Glutathione reductase (gor), Pseudomonas putida [Q88GA5]

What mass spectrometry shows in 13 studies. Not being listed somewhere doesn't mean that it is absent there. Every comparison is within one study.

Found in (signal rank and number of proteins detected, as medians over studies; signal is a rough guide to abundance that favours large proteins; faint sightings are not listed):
- cultured cells; #610 of 2000 (13 studies, middle half 510 to 670)

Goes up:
- gacA deletion vs parent strain [engineered Pseudomonas putida KT2440 strain 2162 cells]: 1.6x (n=4)
- evolved strain LSM1 vs parental strain JE3692, both in glucose minimal medium [cells of engineered Pseudomonas putida KT2440 strains]: 1.5x (n=4)

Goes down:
- 48 h vs 8 h in deepwell plates [Pseudomonas putida KT2440 engineered strain 2595]: 2.5x (n=3)